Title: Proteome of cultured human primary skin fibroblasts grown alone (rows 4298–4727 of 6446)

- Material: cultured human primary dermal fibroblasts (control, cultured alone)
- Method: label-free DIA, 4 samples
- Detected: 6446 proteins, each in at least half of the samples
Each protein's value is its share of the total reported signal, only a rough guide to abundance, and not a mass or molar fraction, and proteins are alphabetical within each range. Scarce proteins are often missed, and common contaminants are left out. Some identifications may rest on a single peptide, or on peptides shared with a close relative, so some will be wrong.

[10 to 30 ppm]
Gene,Protein id,Description
AASS,Q9UDR5,"Alpha-aminoadipic semialdehyde synthase, mitochondrial"
AATF,Q9NY61,Protein AATF
ABCB10,Q9NRK6,"ATP-binding cassette sub-family B member 10, mitochondrial"
ACAD8,Q9UKU7,"Isobutyryl-CoA dehydrogenase, mitochondrial"
ACVR1B,P36896,Activin receptor type-1B
ADAM33,Q9BZ11,Disintegrin and metalloproteinase domain-containing protein 33
ADCY9,O60503,Adenylate cyclase type 9
ADGRD1,Q6QNK2,Adhesion G-protein coupled receptor D1
ADI1,Q9BV57,Acireductone dioxygenase
AFAP1,Q8N556,Actin filament-associated protein 1
AGPAT5,Q9NUQ2,1-acyl-sn-glycerol-3-phosphate acyltransferase epsilon
AKAP10,O43572,"A-kinase anchor protein 10, mitochondrial"
AKAP11,Q9UKA4,A-kinase anchor protein 11
AKAP8L,Q9ULX6,A-kinase anchor protein 8-like
ALG10/ALG10B,Q5BKT4,"Dol-P-Glc:Glc(2)Man(9)GlcNAc(2)-PP-Dol alpha-1,2-glucosyltransferase"
ALG8,Q9BVK2,"Dolichyl pyrophosphate Glc1Man9GlcNAc2 alpha-1,3-glucosyltransferase"
ALKBH5,Q6P6C2,RNA demethylase ALKBH5
ANXA3,P12429,Annexin A3
ARFIP1,P53367,Arfaptin-1
ARFIP2,P53365,Arfaptin-2
ARHGEF12,Q9NZN5,Rho guanine nucleotide exchange factor 12
ARHGEF40,Q8TER5,Rho guanine nucleotide exchange factor 40
ARID1A,O14497,AT-rich interactive domain-containing protein 1A
ARL2BP,Q9Y2Y0,ADP-ribosylation factor-like protein 2-binding protein
ARMH3,Q5T2E6,Armadillo-like helical domain-containing protein 3
ARV1,Q9H2C2,Protein ARV1
ASAP2,O43150,"Arf-GAP with SH3 domain, ANK repeat and PH domain-containing protein 2"
ATP11C,Q8NB49,Phospholipid-transporting ATPase IG
ATP8B3,O60423,Phospholipid-transporting ATPase IK
ATP9A,O75110,Probable phospholipid-transporting ATPase IIA
AVL9,Q8NBF6,Late secretory pathway protein AVL9 homolog
B3GAT3,O94766,Galactosylgalactosylxylosylprotein 3-beta-glucuronosyltransferase 3
B3GLCT,Q6Y288,"Beta-1,3-glucosyltransferase"
BABAM1,Q9NWV8,BRISC and BRCA1-A complex member 1
BACE1,P56817,Beta-secretase 1
BCAP29,Q9UHQ4,B-cell receptor-associated protein 29
BCL10,O95999,B-cell lymphoma/leukemia 10
BCL2L13,Q9BXK5,Bcl-2-like protein 13
BDKRB2,P30411,B2 bradykinin receptor
BICD2,Q8TD16,Protein bicaudal D homolog 2
BIN1,O00499,Myc box-dependent-interacting protein 1
BLTP3B,A0JNW5,Bridge-like lipid transfer protein family member 3B
BPHL,Q86WA6,Serine hydrolase BPHL
BRD3,Q15059,Bromodomain-containing protein 3
C11orf54,Q9H0W9,Ester hydrolase C11orf54
C1GALT1C1,Q96EU7,C1GALT1-specific chaperone 1
C1orf174,Q8IYL3,UPF0688 protein C1orf174
C1S,P09871,Complement C1s subcomponent
C2CD2,Q9Y426,C2 domain-containing protein 2
C9orf78,Q9NZ63,Splicing factor C9orf78
CAMSAP2,Q08AD1,Calmodulin-regulated spectrin-associated protein 2
CASP6,P55212,Caspase-6
CAV2,P51636,Caveolin-2
CCNB1,P14635,G2/mitotic-specific cyclin-B1
CCNK,O75909,Cyclin-K
CCNL1,Q9UK58,Cyclin-L1
CD276,Q5ZPR3,CD276 antigen
CDC16,Q13042,Cell division cycle protein 16 homolog
CDCP1,Q9H5V8,CUB domain-containing protein 1
CDKN1A,P38936,Cyclin-dependent kinase inhibitor 1
CEP41,Q9BYV8,Centrosomal protein of 41 kDa
CERS5,Q8N5B7,Ceramide synthase 5
CERT1,Q9Y5P4,Ceramide transfer protein
CETN2,P41208,Centrin-2
CHCHD6,Q9BRQ6,MICOS complex subunit MIC25
CHD2,O14647,Chromodomain-helicase-DNA-binding protein 2
CIP2A,Q8TCG1,Protein CIP2A
CLN6,Q9NWW5,Ceroid-lipofuscinosis neuronal protein 6
CLNS1A,P54105,Methylosome subunit pICln
CLPB,Q9H078,Mitochondrial disaggregase
CLTCL1,P53675,Clathrin heavy chain 2
CNOT10,Q9H9A5,CCR4-NOT transcription complex subunit 10
CNOT7,Q9UIV1,CCR4-NOT transcription complex subunit 7
CNOT9,Q92600,CCR4-NOT transcription complex subunit 9
CNPY3,Q9BT09,Protein canopy homolog 3
COG1,Q8WTW3,Conserved oligomeric Golgi complex subunit 1
COG2,Q14746,Conserved oligomeric Golgi complex subunit 2
COL4A3,Q01955,Collagen alpha-3(IV) chain
COPS8,Q99627,COP9 signalosome complex subunit 8
CRIP1,P50238,Cysteine-rich protein 1
CRNKL1,Q9BZJ0,Crooked neck-like protein 1
CTSS,P25774,Cathepsin S
CUTC,Q9NTM9,Copper homeostasis protein cutC homolog
CWC27,Q6UX04,Spliceosome-associated protein CWC27 homolog
CWF19L1,Q69YN2,CWF19-like protein 1
CXCL8,P10145,Interleukin-8
CYB5B,O43169,Cytochrome b5 type B
CYP2J2,P51589,Cytochrome P450 2J2
DAPK3,O43293,Death-associated protein kinase 3
DBT,P11182,"Lipoamide acyltransferase component of branched-chain alpha-keto acid dehydrogenase complex, mitochondrial"
DCAF1,Q9Y4B6,DDB1- and CUL4-associated factor 1
DCAF16,Q9NXF7,DDB1- and CUL4-associated factor 16
DCLK1,O15075,Serine/threonine-protein kinase DCLK1
DCP1B,Q8IZD4,mRNA-decapping enzyme 1B
DCUN1D5,Q9BTE7,DCN1-like protein 5
DDI2,Q5TDH0,Protein DDI1 homolog 2
DDX20,Q9UHI6,Probable ATP-dependent RNA helicase DDX20
DDX31,Q9H8H2,ATP-dependent DNA helicase DDX31
DDX49,Q9Y6V7,Probable ATP-dependent RNA helicase DDX49
DDX52,Q9Y2R4,Probable ATP-dependent RNA helicase DDX52
DEPTOR,Q8TB45,DEP domain-containing mTOR-interacting protein
DFFA,O00273,DNA fragmentation factor subunit alpha
DHRS1,Q96LJ7,Dehydrogenase/reductase SDR family member 1
DHX32,Q7L7V1,Putative pre-mRNA-splicing factor ATP-dependent RNA helicase DHX32
DICER1,Q9UPY3,Endoribonuclease Dicer
DMAC2,Q9NW81,Distal membrane-arm assembly complex protein 2
DMXL1,Q9Y485,DmX-like protein 1
DNAJC16,Q9Y2G8,DnaJ homolog subfamily C member 16
DNMBP,Q6XZF7,Dynamin-binding protein
DOK1,Q99704,Docking protein 1
DPYD,Q12882,Dihydropyrimidine dehydrogenase [NADP(+)]
DUS3L,Q96G46,tRNA-dihydrouridine(47) synthase [NAD(P)(+)]-like
EDEM3,Q9BZQ6,ER degradation-enhancing alpha-mannosidase-like protein 3
EFR3A,Q14156,Protein EFR3 homolog A
EHHADH,Q08426,Peroxisomal bifunctional enzyme
EMILIN1,Q9Y6C2,EMILIN-1
EPS15,P42566,Epidermal growth factor receptor substrate 15
ERCC6L,Q2NKX8,DNA excision repair protein ERCC-6-like
EXD2,Q9NVH0,Exonuclease 3'-5' domain-containing protein 2
EXTL2,Q9UBQ6,Exostosin-like 2
FADS3,Q9Y5Q0,Fatty acid desaturase 3
FAM20B,O75063,Glycosaminoglycan xylosylkinase
FAM20C,Q8IXL6,Extracellular serine/threonine protein kinase FAM20C
FAM210B,Q96KR6,"Protein FAM210B, mitochondrial"
FAM8A1,Q9UBU6,Protein FAM8A1
FBXL15,Q9H469,F-box/LRR-repeat protein 15
FCHSD2,O94868,F-BAR and double SH3 domains protein 2
FIBP,O43427,Acidic fibroblast growth factor intracellular-binding protein
FIG4,Q92562,Polyphosphoinositide phosphatase
FMOD,Q06828,Fibromodulin
FNTB,P49356,Protein farnesyltransferase subunit beta
FRMD8,Q9BZ67,FERM domain-containing protein 8
FZD7,O75084,Frizzled-7
G6PC3,Q9BUM1,Glucose-6-phosphatase 3
GABARAPL1,Q9H0R8,Gamma-aminobutyric acid receptor-associated protein-like 1
GALNT1,Q10472,Polypeptide N-acetylgalactosaminyltransferase 1
GALNT4,Q8N4A0,Polypeptide N-acetylgalactosaminyltransferase 4
GGA1,Q9UJY5,ADP-ribosylation factor-binding protein GGA1
GLCE,O94923,D-glucuronyl C5-epimerase
GM2A,P17900,Ganglioside GM2 activator
GNAI1,P63096,Guanine nucleotide-binding protein G(i) subunit alpha-1
GNB1L,Q9BYB4,Guanine nucleotide-binding protein subunit beta-like protein 1
GNL2,Q13823,Nucleolar GTP-binding protein 2
GORASP1,Q9BQQ3,Golgi reassembly-stacking protein 1
GPALPP1,Q8IXQ4,GPALPP motifs-containing protein 1
GPC1,P35052,Glypican-1
GPD1L,Q8N335,Glycerol-3-phosphate dehydrogenase 1-like protein
GPHN,Q9NQX3,Gephyrin
GPN1,Q9HCN4,GPN-loop GTPase 1
GRIPAP1,Q4V328,GRIP1-associated protein 1
GTF2H4,Q92759,General transcription factor IIH subunit 4
GTF3C5,Q9Y5Q8,General transcription factor 3C polypeptide 5
HDHD5,Q9BXW7,Haloacid dehalogenase-like hydrolase domain-containing 5
HINT1,P49773,Adenosine 5'-monophosphoramidase HINT1
HMBS,P08397,Porphobilinogen deaminase
HMGN5,P82970,High mobility group nucleosome-binding domain-containing protein 5
HNMT,P50135,Histamine N-methyltransferase
HOMER3,Q9NSC5,Homer protein homolog 3
HSP90AA4P,Q58FG1,Putative heat shock protein HSP 90-alpha A4
IBA57,Q5T440,"Iron-sulfur cluster assembly factor IBA57, mitochondrial"
IL1RN,P18510,Interleukin-1 receptor antagonist protein
INPP4A,Q96PE3,Inositol polyphosphate-4-phosphatase type I A
INPP5K,Q9BT40,Inositol polyphosphate 5-phosphatase K
INTS4,Q96HW7,Integrator complex subunit 4
INTS7,Q9NVH2,Integrator complex subunit 7
IPO13,O94829,Importin-13
IREB2,P48200,Iron-responsive element-binding protein 2
IRS1,P35568,Insulin receptor substrate 1
ITPRIP,Q8IWB1,"Inositol 1,4,5-trisphosphate receptor-interacting protein"
JUN,P05412,Transcription factor Jun
JUP,P14923,Junction plakoglobin
KAT7,O95251,Histone acetyltransferase KAT7
KCTD21,Q4G0X4,BTB/POZ domain-containing protein KCTD21
KCTD3,Q9Y597,BTB/POZ domain-containing protein KCTD3
KHNYN,O15037,Protein KHNYN
KIF13A,Q9H1H9,Kinesin-like protein KIF13A
KNTC1,P50748,Kinetochore-associated protein 1
LACTB2,Q53H82,Endoribonuclease LACTB2
LDB1,Q86U70,LIM domain-binding protein 1
LGALS9,O00182,Galectin-9
LIMS3/LIMS4,P0CW19,LIM and senescent cell antigen-like-containing domain protein 3
LMBRD1,Q9NUN5,Lysosomal cobalamin transport escort protein LMBD1
LMF1,Q96S06,Lipase maturation factor 1
LMO4,P61968,LIM domain transcription factor LMO4
LONP2,Q86WA8,"Lon protease homolog 2, peroxisomal"
LPGAT1,Q92604,Acyl-CoA:lysophosphatidylglycerol acyltransferase 1
LRRC42,Q9Y546,Leucine-rich repeat-containing protein 42
LTBR,P36941,Tumor necrosis factor receptor superfamily member 3
LTN1,O94822,E3 ubiquitin-protein ligase listerin
LZIC,Q8WZA0,Protein LZIC
MAFF,Q9ULX9,Transcription factor MafF
MAN1A2,O60476,"Mannosyl-oligosaccharide 1,2-alpha-mannosidase IB"
MAP2,P11137,Microtubule-associated protein 2
MAP4K5,Q9Y4K4,Mitogen-activated protein kinase kinase kinase kinase 5
MAVS,Q7Z434,Mitochondrial antiviral-signaling protein
MAX,P61244,Protein max
MBD3,O95983,Methyl-CpG-binding domain protein 3
MECP2,P51608,Methyl-CpG-binding protein 2
MED1,Q15648,Mediator of RNA polymerase II transcription subunit 1
MED16,Q9Y2X0,Mediator of RNA polymerase II transcription subunit 16
MED25,Q71SY5,Mediator of RNA polymerase II transcription subunit 25
METTL14,Q9HCE5,N(6)-adenosine-methyltransferase non-catalytic subunit METTL14
METTL3,Q86U44,N(6)-adenosine-methyltransferase catalytic subunit METTL3
MGRN1,O60291,E3 ubiquitin-protein ligase MGRN1
MICALL1,Q8N3F8,MICAL-like protein 1
MICU2,Q8IYU8,"Calcium uptake protein 2, mitochondrial"
MIER1,Q8N108,Mesoderm induction early response protein 1
MIOS,Q9NXC5,GATOR2 complex protein MIOS
MLST8,Q9BVC4,Target of rapamycin complex subunit LST8
MMADHC,Q9H3L0,Cobalamin trafficking protein CblD
MMGT1,Q8N4V1,ER membrane protein complex subunit 5
MOB2,Q70IA6,MOB kinase activator 2
MOB3A,Q96BX8,MOB kinase activator 3A
MOCS3,O95396,Adenylyltransferase and sulfurtransferase MOCS3
MORF4L1,Q9UBU8,Mortality factor 4-like protein 1
MPHOSPH8,Q99549,M-phase phosphoprotein 8
MRGBP,Q9NV56,MRG/MORF4L-binding protein
MRPL30,Q8TCC3,Large ribosomal subunit protein uL30m
MRPL32,Q9BYC8,Large ribosomal subunit protein bL32m
MRPL35,Q9NZE8,Large ribosomal subunit protein bL35m
MRPS12,O15235,Small ribosomal subunit protein uS12m
MRPS31,Q92665,Small ribosomal subunit protein mS31
MSRA,Q9UJ68,Mitochondrial peptide methionine sulfoxide reductase
MSTO1,Q9BUK6,Protein misato homolog 1
MT-CYB,P00156,Cytochrome b
MT-ND3,P03897,NADH-ubiquinone oxidoreductase chain 3
MT1E,P04732,Metallothionein-1E
MTMR1,Q13613,Phosphatidylinositol-3-phosphate phosphatase MTMR1
MTMR14,Q8NCE2,"Phosphatidylinositol-3,5-bisphosphate 3-phosphatase MTMR14"
MTMR9,Q96QG7,Myotubularin-related protein 9
MYO10,Q9HD67,Unconventional myosin-X
NADK2,Q4G0N4,"NAD kinase 2, mitochondrial"
NCOA7,Q8NI08,Nuclear receptor coactivator 7
NCOR2,Q9Y618,Nuclear receptor corepressor 2
NDOR1,Q9UHB4,NADPH-dependent diflavin oxidoreductase 1
NDST1,P52848,Bifunctional heparan sulfate N-deacetylase/N-sulfotransferase 1
NDUFAF1,Q9Y375,"Complex I intermediate-associated protein 30, mitochondrial"
NECTIN3,Q9NQS3,Nectin-3
NEPRO,Q6NW34,Nucleolus and neural progenitor protein
NFASC,O94856,Neurofascin
NFXL1,Q6ZNB6,NF-X1-type zinc finger protein NFXL1
NISCH,Q9Y2I1,Nischarin
NKX3-1,Q99801,Homeobox protein Nkx-3.1
NR2F2,P24468,COUP transcription factor 2
NSD2,O96028,Histone-lysine N-methyltransferase NSD2
NSMAF,Q92636,Protein FAN
NSMCE3,Q96MG7,Non-structural maintenance of chromosomes element 3 homolog
NT5DC2,Q9H857,5'-nucleotidase domain-containing protein 2
NT5DC3,Q86UY8,5'-nucleotidase domain-containing protein 3
NUCKS1,Q9H1E3,Nuclear ubiquitous casein and cyclin-dependent kinase substrate 1
NUMBL,Q9Y6R0,Numb-like protein
ORC3,Q9UBD5,Origin recognition complex subunit 3
ORMDL2,Q53FV1,ORM1-like protein 2
OSBPL10,Q9BXB5,Oxysterol-binding protein-related protein 10
OSBPL6,Q9BZF3,Oxysterol-binding protein-related protein 6
OTUD7B,Q6GQQ9,OTU domain-containing protein 7B
PAAF1,Q9BRP4,Proteasomal ATPase-associated factor 1
PANK2,Q9BZ23,"Pantothenate kinase 2, mitochondrial"
PANX1,Q96RD7,Pannexin-1
PCDHGA10,Q9Y5H3,Protocadherin gamma-A10
PDLIM2,Q96JY6,PDZ and LIM domain protein 2
PDPK1,O15530,3-phosphoinositide-dependent protein kinase 1
PEAK1,Q9H792,Inactive tyrosine-protein kinase PEAK1
PEX3,P56589,Peroxisomal biogenesis factor 3
PGS1,Q32NB8,"CDP-diacylglycerol--glycerol-3-phosphate 3-phosphatidyltransferase, mitochondrial"
PHAX,Q9H814,Phosphorylated adapter RNA export protein
PHF23,Q9BUL5,PHD finger protein 23
PHF6,Q8IWS0,PHD finger protein 6
PHIP,Q8WWQ0,PH-interacting protein
PI4K2B,Q8TCG2,Phosphatidylinositol 4-kinase type 2-beta
PI4KB,Q9UBF8,Phosphatidylinositol 4-kinase beta
PIK3CA,P42336,"Phosphatidylinositol 4,5-bisphosphate 3-kinase catalytic subunit alpha isoform"
PIK3R1,P27986,Phosphatidylinositol 3-kinase regulatory subunit alpha
PIK3R2,O00459,Phosphatidylinositol 3-kinase regulatory subunit beta
PITHD1,Q9GZP4,PITH domain-containing protein 1
PLCD1,P51178,"1-phosphatidylinositol 4,5-bisphosphate phosphodiesterase delta-1"
PLPP1,O14494,Phospholipid phosphatase 1
PMM1,Q92871,Phosphomannomutase 1
PNKP,Q96T60,Bifunctional polynucleotide phosphatase/kinase
PODN,Q7Z5L7,Podocan
POLD2,P49005,DNA polymerase delta subunit 2
POLD3,Q15054,DNA polymerase delta subunit 3
POLR1A,O95602,DNA-directed RNA polymerase I subunit RPA1
POLR1E,Q9GZS1,DNA-directed RNA polymerase I subunit RPA49
POLR3B,Q9NW08,DNA-directed RNA polymerase III subunit RPC2
POU2F2/POU2F1/POU2F3,P09086,"POU domain, class 2, transcription factor 2"
PPIL2,Q13356,RING-type E3 ubiquitin-protein ligase PPIL2
PPP1R12C,Q9BZL4,Protein phosphatase 1 regulatory subunit 12C
PRKD1,Q15139,Serine/threonine-protein kinase D1
PSEN1,P49768,Presenilin-1
PSMD10,O75832,26S proteasome non-ATPase regulatory subunit 10
PTGR2,Q8N8N7,Prostaglandin reductase 2
PTPMT1,Q8WUK0,Phosphatidylglycerophosphatase and protein-tyrosine phosphatase 1
PTPN13,Q12923,Tyrosine-protein phosphatase non-receptor type 13
PTPN14,Q15678,Tyrosine-protein phosphatase non-receptor type 14
PYCARD,Q9ULZ3,Apoptosis-associated speck-like protein containing a CARD
RAB24,Q969Q5,Ras-related protein Rab-24
RAB38,P57729,Ras-related protein Rab-38
RAB3D,O95716,Ras-related protein Rab-3D
RASSF1,Q9NS23,Ras association domain-containing protein 1
RASSF7,Q02833,Ras association domain-containing protein 7
RB1,P06400,Retinoblastoma-associated protein
REEP3,Q6NUK4,Receptor expression-enhancing protein 3
REFSEQ:XP_001252647,REFSEQ:XP_001252647,(Bos taurus) similar to endopin 2B
RELL1,Q8IUW5,RELT-like protein 1
RENBP,P51606,N-acylglucosamine 2-epimerase
REPS1,Q96D71,RalBP1-associated Eps domain-containing protein 1
RETREG2,Q8NC44,Reticulophagy regulator 2
REXO4,Q9GZR2,RNA exonuclease 4
RLIG1,Q8N999,RNA ligase 1
RNF113A,O15541,E3 ubiquitin-protein ligase RNF113A
RPGRIP1L,Q68CZ1,Protein fantom
RPL37,P61927,Large ribosomal subunit protein eL37
RPTOR,Q8N122,Regulatory-associated protein of mTOR
RSL24D1,Q9UHA3,Probable ribosome biogenesis protein RLP24
RSPRY1,Q96DX4,RING finger and SPRY domain-containing protein 1
RUFY2,Q8WXA3,RUN and FYVE domain-containing protein 2
RWDD4,Q6NW29,RWD domain-containing protein 4
SAMD4A,Q9UPU9,Protein Smaug homolog 1
SBF1,O95248,Myotubularin-related protein 5
SDHC,Q99643,"Succinate dehydrogenase cytochrome b560 subunit, mitochondrial"
SELENOO,Q9BVL4,"Protein adenylyltransferase SelO, mitochondrial"
SEPHS1,P49903,"Selenide, water dikinase 1"
SGMS1,Q86VZ5,Phosphatidylcholine:ceramide cholinephosphotransferase 1
SGMS2,Q8NHU3,Phosphatidylcholine:ceramide cholinephosphotransferase 2
SGTB,Q96EQ0,Small glutamine-rich tetratricopeptide repeat-containing protein beta
SHOC2,Q9UQ13,Leucine-rich repeat protein SHOC-2
SIGMAR1,Q99720,Sigma non-opioid intracellular receptor 1
SIRT2,Q8IXJ6,NAD-dependent protein deacetylase sirtuin-2
SLC12A9,Q9BXP2,Solute carrier family 12 member 9
SLC16A7,O60669,Monocarboxylate transporter 2
SLC1A4,P43007,Neutral amino acid transporter A
SLC27A1,Q6PCB7,Long-chain fatty acid transport protein 1
SLC35A3,Q9Y2D2,UDP-N-acetylglucosamine transporter
SLC35B1,P78383,Solute carrier family 35 member B1
SLC35B3,Q9H1N7,Adenosine 3'-phospho 5'-phosphosulfate transporter 2
SLC38A10,Q9HBR0,Solute carrier family 38 member 10
SLC9A1,P19634,Sodium/hydrogen exchanger 1
SNIP1,Q8TAD8,Smad nuclear-interacting protein 1
SNRNP27,Q8WVK2,U4/U6.U5 small nuclear ribonucleoprotein 27 kDa protein
SPHK1,Q9NYA1,Sphingosine kinase 1
SPRY4,Q9C004,Protein sprouty homolog 4
SRA1,Q9HD15,Steroid receptor RNA activator 1
SRGAP1,Q7Z6B7,SLIT-ROBO Rho GTPase-activating protein 1
ST3GAL4,Q11206,"CMP-N-acetylneuraminate-beta-galactosamide-alpha-2,3-sialyltransferase 4"
STARD13,Q9Y3M8,StAR-related lipid transfer protein 13
STAU2,Q9NUL3,Double-stranded RNA-binding protein Staufen homolog 2
STC2,O76061,Stanniocalcin-2
STK26,Q9P289,Serine/threonine-protein kinase 26
STK39,Q9UEW8,STE20/SPS1-related proline-alanine-rich protein kinase
SVIL,O95425,Supervillin
SYDE1,Q6ZW31,Rho GTPase-activating protein SYDE1
SYNC,Q9H7C4,Syncoilin
SYNGR2,O43760,Synaptogyrin-2
SYPL2,Q5VXT5,Synaptophysin-like protein 2
TANC1,Q9C0D5,Protein TANC1
TAPBPL,Q9BX59,Tapasin-related protein
TBC1D20,Q96BZ9,TBC1 domain family member 20
TBC1D24,Q9ULP9,TBC1 domain family member 24
TBC1D8,O95759,TBC1 domain family member 8
TBL1Y,Q9BQ87,F-box-like/WD repeat-containing protein TBL1Y
TBP,P20226,TATA-box-binding protein
TCAF1,Q9Y4C2,TRPM8 channel-associated factor 1
TENT5A,Q96IP4,Terminal nucleotidyltransferase 5A
TEPSIN,Q96N21,AP-4 complex accessory subunit Tepsin
TFPI2,P48307,Tissue factor pathway inhibitor 2
TK2,O00142,"Thymidine kinase 2, mitochondrial"
TMEM175,Q9BSA9,Endosomal/lysosomal proton channel TMEM175
TMEM200A,Q86VY9,Transmembrane protein 200A
TMEM222,Q9H0R3,Transmembrane protein 222
TMEM50A,O95807,Transmembrane protein 50A
TMF1,P82094,TATA element modulatory factor
TMPRSS11F,Q6ZWK6,Transmembrane protease serine 11F
TOM1L2,Q6ZVM7,TOM1-like protein 2
TRABD,Q9H4I3,TraB domain-containing protein
TRAPPC12,Q8WVT3,Trafficking protein particle complex subunit 12
TRAPPC5,Q8IUR0,Trafficking protein particle complex subunit 5
TRDN,Q13061,Triadin
TREMBL:A2I7N0Q28922Q3ZEJ6,TREMBL:A2I7N0Q28922Q3ZEJ6,(Bos taurus) SERPINA3-4
TRIP11,Q15643,Thyroid receptor-interacting protein 11
TRMT1,Q9NXH9,tRNA (guanine(26)-N(2))-dimethyltransferase
TRMT112,Q9UI30,Multifunctional methyltransferase subunit TRM112-like protein
TRMT6,Q9UJA5,tRNA (adenine(58)-N(1))-methyltransferase non-catalytic subunit TRM6
TSC22D2,O75157,TSC22 domain family protein 2
TSC22D4,Q9Y3Q8,TSC22 domain family protein 4
TTC5,Q8N0Z6,Tetratricopeptide repeat protein 5
TTC9C,Q8N5M4,Tetratricopeptide repeat protein 9C
TUSC2,O75896,Tumor suppressor candidate 2
TXN2,Q99757,"Thioredoxin, mitochondrial"
TYMP,P19971,Thymidine phosphorylase
TYMS,P04818,Thymidylate synthase
UBAC2,Q8NBM4,Ubiquitin-associated domain-containing protein 2
UBAP2,Q5T6F2,Ubiquitin-associated protein 2
UBE2G1,P62253,Ubiquitin-conjugating enzyme E2 G1
UBE2J1,Q9Y385,Ubiquitin-conjugating enzyme E2 J1
UBIAD1,Q9Y5Z9,UbiA prenyltransferase domain-containing protein 1
UBR5,O95071,E3 ubiquitin-protein ligase UBR5
UBXN7,O94888,UBX domain-containing protein 7
UEVLD,Q8IX04,Ubiquitin-conjugating enzyme E2 variant 3
UIMC1,Q96RL1,BRCA1-A complex subunit RAP80
UPP1,Q16831,Uridine phosphorylase 1
URB1,O60287,Nucleolar pre-ribosomal-associated protein 1
USP11,P51784,Ubiquitin carboxyl-terminal hydrolase 11
USP16,Q9Y5T5,Ubiquitin carboxyl-terminal hydrolase 16
USP19,O94966,Ubiquitin carboxyl-terminal hydrolase 19
UST,Q9Y2C2,Uronyl 2-sulfotransferase
UTP23,Q9BRU9,rRNA-processing protein UTP23 homolog
UXS1,Q8NBZ7,UDP-glucuronic acid decarboxylase 1
VEZF1,Q14119,Vascular endothelial zinc finger 1
VIPAS39,Q9H9C1,Spermatogenesis-defective protein 39 homolog
VPS36,Q86VN1,Vacuolar protein-sorting-associated protein 36
VPS50,Q96JG6,Syndetin
WASHC3,Q9Y3C0,WASH complex subunit 3
WDR13,Q9H1Z4,WD repeat-containing protein 13
WDR45B,Q5MNZ6,WD repeat domain phosphoinositide-interacting protein 3
WNK3,Q9BYP7,Serine/threonine-protein kinase WNK3
XPC,Q01831,DNA repair protein complementing XP-C cells
YARS2,Q9Y2Z4,"Tyrosine--tRNA ligase, mitochondrial"
YPEL5,P62699,Protein yippee-like 5
YTHDC2,Q9H6S0,3'-5' RNA helicase YTHDC2
YY1,P25490,Transcriptional repressor protein YY1
ZBTB21,Q9ULJ3,Zinc finger and BTB domain-containing protein 21
ZC3HC1,Q86WB0,Zinc finger C3HC-type protein 1
ZDHHC13,Q8IUH4,Palmitoyltransferase ZDHHC13
ZFAND1,Q8TCF1,AN1-type zinc finger protein 1
ZFYVE1,Q9HBF4,Zinc finger FYVE domain-containing protein 1
ZMYND11,Q15326,Zinc finger MYND domain-containing protein 11
ZNF428,Q96B54,Zinc finger protein 428
ZNF593,O00488,Zinc finger protein 593
ZNF598,Q86UK7,E3 ubiquitin-protein ligase ZNF598